# 5566450 (PDZ domain-containing protein), Aedes aegypti [Q17A85]

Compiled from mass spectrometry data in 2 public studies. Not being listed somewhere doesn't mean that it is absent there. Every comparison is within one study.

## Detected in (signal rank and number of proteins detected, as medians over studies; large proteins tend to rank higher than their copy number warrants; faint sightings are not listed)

testis (Aedes aegypti with Wolbachia pipientis); #1000 of 2400 (1 study)
midgut; #1900 of 2900 (1 study)

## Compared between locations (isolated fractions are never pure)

early embryo vs testis — Aedes aegypti — quantified only in testis (n=3)